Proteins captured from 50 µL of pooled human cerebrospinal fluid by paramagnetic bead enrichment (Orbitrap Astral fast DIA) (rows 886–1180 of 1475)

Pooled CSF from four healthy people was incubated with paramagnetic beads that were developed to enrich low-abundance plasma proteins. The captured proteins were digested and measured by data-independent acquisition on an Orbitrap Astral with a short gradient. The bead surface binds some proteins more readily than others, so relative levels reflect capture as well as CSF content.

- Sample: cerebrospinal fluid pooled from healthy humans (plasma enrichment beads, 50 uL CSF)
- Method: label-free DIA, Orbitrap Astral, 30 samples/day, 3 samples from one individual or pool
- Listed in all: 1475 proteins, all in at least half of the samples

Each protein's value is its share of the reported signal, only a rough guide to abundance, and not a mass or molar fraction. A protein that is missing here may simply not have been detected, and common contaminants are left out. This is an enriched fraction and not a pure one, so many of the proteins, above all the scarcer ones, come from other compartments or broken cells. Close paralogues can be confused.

886. NSG1 | 21 ppm
887. TUBB/TUBB4B/TUBB3/… | 21 ppm
888. GALNT11 | 21 ppm
889. SEMA3F | 20 ppm
890. TUBB4B | 20 ppm
891. RNH1 | 20 ppm
892. FBLN7 | 20 ppm
893. ADAMTSL2 | 20 ppm
894. CAPZA1 | 20 ppm
895. NEBL | 20 ppm
896. ATP1A2 | 20 ppm
897. GABARAPL2 | 20 ppm
898. CALY | 20 ppm
899. ARHGDIA | 20 ppm
900. EIF3J | 20 ppm
901. CSTB | 20 ppm
902. EGFLAM | 20 ppm
903. FAT1 | 20 ppm
904. ACYP1 | 20 ppm
905. RNASE4 | 20 ppm
906. ATP1B2 | 20 ppm
907. C1QL1 | 20 ppm
908. SEMA4D | 20 ppm
909. CTSO | 20 ppm
910. CSRP1 | 20 ppm
911. RAN | 20 ppm
912. CYSTM1 | 20 ppm
913. EMILIN3 | 20 ppm
914. CD209 | 20 ppm
915. NXPH3 | 19 ppm
916. UCHL1 | 19 ppm
917. FKBP1A | 19 ppm
918. ENTPD6 | 19 ppm
919. XYLT2 | 19 ppm
920. ANG | 19 ppm
921. CALR | 19 ppm
922. ICOSLG | 19 ppm
923. ADAM10 | 19 ppm
924. SFTPD | 19 ppm
925. DTD1 | 19 ppm
926. HEPACAM | 19 ppm
927. RIDA | 19 ppm
928. OLFML1 | 19 ppm
929. SERPINE1 | 19 ppm
930. CA10 | 19 ppm
931. S100A8 | 19 ppm
932. GPC4 | 19 ppm
933. CTSC | 19 ppm
934. MXRA8 | 19 ppm
935. CNTFR | 18 ppm
936. CD109 | 18 ppm
937. P4HB | 18 ppm
938. RAC1 | 18 ppm
939. MUC5B | 18 ppm
940. B3GNT9 | 18 ppm
941. PLXDC1 | 18 ppm
942. CAMK2B | 18 ppm
943. PCDHGB6 | 18 ppm
944. GLB1 | 18 ppm
945. DMKN | 18 ppm
946. FAM20B | 18 ppm
947. TALDO1 | 18 ppm
948. LHPP | 18 ppm
949. PREP | 18 ppm
950. PFN2 | 18 ppm
951. TAC3 | 18 ppm
952. YWHAG | 17 ppm
953. PLXNA1 | 17 ppm
954. CDH3 | 17 ppm
955. SEMA6B | 17 ppm
956. CDH6 | 17 ppm
957. IGLV5-37 | 17 ppm
958. LRRTM2 | 17 ppm
959. CCER2 | 17 ppm
960. NEFM | 17 ppm
961. CCDC126 | 17 ppm
962. MYH9 | 17 ppm
963. CD82 | 17 ppm
964. CPN1 | 17 ppm
965. ITGB1 | 17 ppm
966. EFCAB14 | 17 ppm
967. DIP2A | 17 ppm
968. PKDCC | 17 ppm
969. ADGRG1 | 17 ppm
970. PSMB1 | 17 ppm
971. PCDH9 | 17 ppm
972. CPAMD8 | 17 ppm
973. FDPS | 17 ppm
974. FAM3A | 17 ppm
975. EPHA6 | 16 ppm
976. CST6 | 16 ppm
977. FAM241B | 16 ppm
978. CPXM1 | 16 ppm
979. CPM | 16 ppm
980. ITGAM | 16 ppm
981. THSD7A | 16 ppm
982. FAM3B | 16 ppm
983. PCDHGC3 | 16 ppm
984. EZR | 16 ppm
985. BMP6 | 16 ppm
986. CHST14 | 16 ppm
987. PSAT1 | 16 ppm
988. IDUA | 16 ppm
989. CLN5 | 16 ppm
990. S100A13 | 16 ppm
991. VAT1 | 16 ppm
992. WIF1 | 16 ppm
993. SEMA4A | 16 ppm
994. CNDP2 | 16 ppm
995. MET | 16 ppm
996. EEF1A1/EEF1A2/EEF1A1P5 | 16 ppm
997. MOXD1 | 16 ppm
998. AP2A1 | 16 ppm
999. CAMK2G | 16 ppm
1000. LECT2 | 16 ppm
1001. CNTNAP3 | 15 ppm
1002. SHISA7 | 15 ppm
1003. EXT1 | 15 ppm
1004. BDNF | 15 ppm
1005. PTPRK | 15 ppm
1006. TRHDE | 15 ppm
1007. MEGF9 | 15 ppm
1008. TMEM25 | 15 ppm
1009. CDH1 | 15 ppm
1010. INHBA | 15 ppm
1011. NLGN4X/NLGN1/NLGN4Y/… | 15 ppm
1012. DSTN | 15 ppm
1013. YWHAE | 15 ppm
1014. CAND1 | 15 ppm
1015. B4GALNT4 | 15 ppm
1016. ARHGDIB | 15 ppm
1017. TPM2 | 15 ppm
1018. ACP1 | 15 ppm
1019. CNPY3 | 15 ppm
1020. SLC39A6 | 15 ppm
1021. GPC5 | 15 ppm
1022. VEGFC | 15 ppm
1023. HIBADH | 15 ppm
1024. SYT2 | 15 ppm
1025. BMP1 | 15 ppm
1026. AK1 | 15 ppm
1027. KIAA0319 | 15 ppm
1028. LCN2 | 15 ppm
1029. GALC | 15 ppm
1030. GNG5 | 15 ppm
1031. C1QA | 14 ppm
1032. FIBIN | 14 ppm
1033. ADIPOQ | 14 ppm
1034. NUDC | 14 ppm
1035. THBS3 | 14 ppm
1036. EEF2 | 14 ppm
1037. FLNC | 14 ppm
1038. GFAP | 14 ppm
1039. PILRA | 14 ppm
1040. MIF | 14 ppm
1041. RAP1B | 14 ppm
1042. TFPI | 14 ppm
1043. RMDN3 | 14 ppm
1044. LASP1 | 14 ppm
1045. DHH | 14 ppm
1046. PLA2G7 | 14 ppm
1047. RXYLT1 | 14 ppm
1048. TAGLN3 | 14 ppm
1049. TPPP3 | 14 ppm
1050. GDI1 | 14 ppm
1051. LRIG1 | 14 ppm
1052. HYAL1 | 14 ppm
1053. TYRO3 | 14 ppm
1054. LGI1 | 14 ppm
1055. CRABP1 | 14 ppm
1056. ACTR2 | 14 ppm
1057. C1GALT1C1 | 14 ppm
1058. PTPRM | 13 ppm
1059. MB | 13 ppm
1060. IGHV2-70D | 13 ppm
1061. SVIP | 13 ppm
1062. CNTN5 | 13 ppm
1063. TWSG1 | 13 ppm
1064. DNAJB11 | 13 ppm
1065. RAB1A | 13 ppm
1066. NPNT | 13 ppm
1067. LRP1B | 13 ppm
1068. GSR | 13 ppm
1069. TRH | 13 ppm
1070. S100P | 13 ppm
1071. AP2B1 | 13 ppm
1072. GPR37L1 | 13 ppm
1073. SGCE | 13 ppm
1074. ACP2 | 13 ppm
1075. SKP1 | 13 ppm
1076. SLC3A2 | 13 ppm
1077. GRIA2 | 13 ppm
1078. ZP2 | 13 ppm
1079. CHST6 | 13 ppm
1080. ACHE | 13 ppm
1081. PCSK9 | 13 ppm
1082. SORT1 | 13 ppm
1083. CAPZB | 13 ppm
1084. WNT6 | 13 ppm
1085. UBE2N | 13 ppm
1086. EPB41L2 | 13 ppm
1087. TAGLN2 | 13 ppm
1088. CXCL12 | 13 ppm
1089. SYNJ1 | 13 ppm
1090. RAB7A | 12 ppm
1091. PEA15 | 12 ppm
1092. VWA1 | 12 ppm
1093. EFNB1 | 12 ppm
1094. ARF3/ARF1 | 12 ppm
1095. ADAM17 | 12 ppm
1096. IGFBPL1 | 12 ppm
1097. ACTN4 | 12 ppm
1098. TGFB1 | 12 ppm
1099. ME1 | 12 ppm
1100. MYRF | 12 ppm
1101. ACAT2 | 12 ppm
1102. PPM1L | 12 ppm
1103. LAMP1 | 12 ppm
1104. NLGN3 | 12 ppm
1105. PPBP | 12 ppm
1106. ADGRL2 | 12 ppm
1107. SULF2 | 12 ppm
1108. ST6GAL1 | 12 ppm
1109. UBQLN2 | 12 ppm
1110. NME3 | 12 ppm
1111. SEMA4C | 12 ppm
1112. CADM4 | 12 ppm
1113. PYGB | 12 ppm
1114. UGGT1 | 12 ppm
1115. PLS3 | 12 ppm
1116. TMEM109 | 11 ppm
1117. RTN4RL1 | 11 ppm
1118. RGN | 11 ppm
1119. HSPA4 | 11 ppm
1120. PXDN | 11 ppm
1121. HGFAC | 11 ppm
1122. ERAP1 | 11 ppm
1123. NLGN1 | 11 ppm
1124. SEMA6C | 11 ppm
1125. PSMA6 | 11 ppm
1126. PSMA7 | 11 ppm
1127. GDF11 | 11 ppm
1128. CEND1 | 11 ppm
1129. PGD | 11 ppm
1130. ADAMTSL4 | 11 ppm
1131. CAT | 11 ppm
1132. DPP6 | 11 ppm
1133. PAMR1 | 11 ppm
1134. GAL3ST4 | 11 ppm
1135. NAGA | 11 ppm
1136. FUT11 | 11 ppm
1137. QPCTL | 11 ppm
1138. DCBLD1 | 11 ppm
1139. ALDOB | 11 ppm
1140. PCDHB16/PCDHB8/PCDHB10/… | 11 ppm
1141. FJX1 | 11 ppm
1142. UBA1 | 11 ppm
1143. PLXNB1 | 11 ppm
1144. ADAMTSL3 | 11 ppm
1145. PPP3CA | 11 ppm
1146. BCAM | 11 ppm
1147. TPP1 | 11 ppm
1148. B3GNT7 | 11 ppm
1149. APOF | 11 ppm
1150. LRRTM1 | 11 ppm
1151. ADM | 11 ppm
1152. CYRIB | 11 ppm
1153. ST3GAL1 | 11 ppm
1154. WARS1 | 11 ppm
1155. ANXA5 | 11 ppm
1156. FOLR2 | 11 ppm
1157. NUDT5 | 11 ppm
1158. NOMO3/NOMO1/NOMO2 | 11 ppm
1159. PDXP | 11 ppm
1160. CCDC80 | 10 ppm
1161. CADM2 | 10 ppm
1162. CORO1B | 10 ppm
1163. PTPRG | 10 ppm
1164. AAMDC | 10 ppm
1165. PSMA4 | 10 ppm
1166. PSMB7 | 10 ppm
1167. EFNB3 | 10 ppm
1168. NELL1 | 10 ppm
1169. FCER1G | 10 ppm
1170. PODXL2 | 10 ppm
1171. ATF6 | 10 ppm
1172. LY75 | 10 ppm
1173. IGLON5 | 10 ppm
1174. CHST7 | 10 ppm
1175. FREM2 | 10 ppm
1176. MIA3 | 9.9 ppm
1177. PAFAH1B1 | 9.9 ppm
1178. STMN3 | 9.8 ppm
1179. RPLP2 | 9.8 ppm
1180. PSMA2 | 9.8 ppm